# Homo sapiens Plexin-B3 (PLXNB3)

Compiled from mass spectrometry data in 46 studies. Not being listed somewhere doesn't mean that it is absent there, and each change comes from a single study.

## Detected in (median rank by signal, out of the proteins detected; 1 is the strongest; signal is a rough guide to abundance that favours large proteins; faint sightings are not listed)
- blood platelets; no. 900 of 3700 (2 studies, 600 to 1200)
- cerebrospinal fluid; no. 870 of 1600 (3 studies, 860 to 930)
- platelets; no. 1300 of 3300 (6 studies, 1100 to 1600)
- WM239A cells; no. 2200 of 7200 (1 study)
- MD55A3 cells; no. 3200 of 7700 (1 study)
- BT-20 cells; no. 3400 of 8100 (1 study)
- U251 cells; no. 3200 of 6500 (2 studies, 3100 to 3300)
- granulosa cells; no. 3100 of 5700 (1 study)
- white matter; no. 3400 of 6900 (1 study)
- brain; no. 3200 of 5700 (2 studies, 3000 to 3400)
- mammary xenograft tumor (Homo sapiens with Mus musculus); no. 4100 of 8300 (1 study)
- peripheral blood mononuclear cells; no. 3600 of 6500 (2 studies, 2800 to 4400)
- midbrain organoids; no. 3700 of 6300 (1 study)
- melanoma cells; no. 4100 of 7400 (1 study)
- retinal pigment epithelium; no. 4300 of 7100 (1 study)
- SK-MEL-28 cells; no. 5500 of 11000 (1 study)
- prefrontal cortex; no. 5000 of 8500 (1 study)
- GSC456 glioblastoma stem cells; no. 4800 of 7000 (1 study)
- ARPE-19 cells; no. 5400 of 8300 (1 study)
- A375 cells; no. 5700 of 9000 (1 study)
- iPSC-derived neural cells; no. 5600 of 8300 (1 study)
- Huh7 cells; no. 6500 of 11000 (1 study)
- MDA-MB-468 cells; no. 6600 of 11000 (1 study)
- HCT116 cells; no. 6000 of 9000 (1 study)

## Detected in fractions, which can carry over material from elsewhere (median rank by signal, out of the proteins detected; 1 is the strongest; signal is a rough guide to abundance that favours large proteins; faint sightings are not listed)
- iPSC-derived astrocytes, extracellular vesicles; no. 700 of 3600 (1 study)
- iPSC-derived astrocytes, extracellular vesicles (Homo sapiens with JC polyomavirus); no. 880 of 3600 (1 study)

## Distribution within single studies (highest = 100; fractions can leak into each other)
- central nervous system cancer cell lines 100, skin cancer cell lines 92, kidney cancer cell lines 55, biliary tract cancer cell lines 50, down to bone cancer cell lines 25

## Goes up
- gefitinib (48 h) vs untreated, both with control siRNA — human A431 epidermoid carcinoma cells — 1.3-fold (n=3)
- gefitinib-resistant HCC827/GR vs parental HCC827 — human HCC827 lung adenocarcinoma cells — quantified only in GR resistant (n=3)
- hypoxia (1% O2, 24 h) vs normoxia (20% O2, 24 h) — primary proximal tubular epithelial cells cultured from human kidney — 1.4-fold (n=3)
- day 3 vs day 0 of neuronal induction, 2D culture — human ReNcell neural stem cells differentiated into neurons — 2.5-fold (n=2)
- day 8 vs day 0 of neuronal induction, 2D culture — human ReNcell neural stem cells differentiated into neurons — 2.2-fold (n=2)
- day 18 vs day 0 of neuronal induction, 2D culture — human ReNcell neural stem cells differentiated into neurons — 1.6-fold (n=2)
- 1 µM L41 (72 h) vs untreated — human U251 glioblastoma cells — 1.7-fold (n=3)
- 10 µM L41 (72 h) vs untreated — human U251 glioblastoma cells — 3.2-fold (n=3)

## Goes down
- adrenocortical tumour vs normal adrenal tissue — adrenal gland tissue from children — 1.6-fold (n=32)
- LPS (24 h) vs untreated — differentiated polarized monolayers of human ARPE-19 cells — 1.5-fold (n=3)
- 7 days storage vs immediate processing, citrate tube — large extracellular vesicles isolated from blood plasma of healthy adults — quantified only in Citrate 0 d (n=3)
- alpha variant SARS-CoV-2 (7 days) vs not infected — human Calu-3 lung adenocarcinoma cells — 1.4-fold (n=3)
- JC polyomavirus infection (day 14) vs mock infection — small extracellular vesicles from the supernatant of human iPSC-derived astrocytes — 2-fold (n=4)
- JC polyomavirus infection (day 21) vs mock infection — small extracellular vesicles from the supernatant of human iPSC-derived astrocytes — 2.9-fold (n=4)
- JC polyomavirus infection (day 28) vs mock infection — small extracellular vesicles from the supernatant of human iPSC-derived astrocytes — 3.8-fold (n=4)
- compound T (48 h) vs DMSO — human LNCaP cells — 1.7-fold (n=3)
- WEHI-092 (10 µM, 24 h) vs DMSO — human MDA-MB-231 breast cancer cells — 6.5-fold (n=5)
- WEHI-092 (24 h) vs DMSO — human MDA-MB-231 breast cancer cells — 6.5-fold (n=5)
- day 8 vs day 0 of neuronal induction, 3D culture — human ReNcell neural stem cells differentiated into neurons — 1.4-fold (n=2)
- day 18 vs day 0 of neuronal induction, 3D culture — human ReNcell neural stem cells differentiated into neurons — 1.7-fold (n=2)
- 12 h after enzymatic dissociation vs undissociated monolayer — human induced pluripotent stem cell-derived retinal pigment epithelium monolayers — 2.5-fold (n=3)
- 48 h after enzymatic dissociation vs undissociated monolayer — human induced pluripotent stem cell-derived retinal pigment epithelium monolayers — 2-fold (n=3)
- 10 µM ALGERNON (72 h) vs untreated — human U251 glioblastoma cells — 2.1-fold (n=3)
- temozolomide for 3 days vs untreated — human U251 glioblastoma cells under continuous temozolomide treatment — 1.5-fold (n=5)
- temozolomide for 6 days vs untreated — human U251 glioblastoma cells under continuous temozolomide treatment — 1.8-fold (n=5)

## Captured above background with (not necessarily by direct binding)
- anti-PD-L1 proximity biotinylation pull-down vs IgG1 isotype control — streptavidin pull-downs of surface proximity-biotinylated proteins from human BLM melanoma cells — 3.2-fold (n=3)
- surface-biotinylated capture vs control capture, hypoxia — streptavidin pull-downs from patient-derived glioblastoma culture U3017MG — 16-fold (n=3)
- endocytosed biotinylated capture vs control capture, hypoxia — streptavidin pull-downs from patient-derived glioblastoma culture U3017MG — 5.4-fold (n=3)

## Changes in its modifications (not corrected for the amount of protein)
- S1628 phosphorylation (Q9ULL4): CRP-XL (10 µg/ml, 5 min) vs resting — washed blood platelets from healthy adult volunteers — 1.5-fold higher (n=5)
- T1545 and/or T1547 phosphorylation (Q9ULL4): cisplatin for 24 h vs untreated, V5-CT45 cells — human OVCAR5 ovarian cancer cells — 2.8-fold lower (n=4)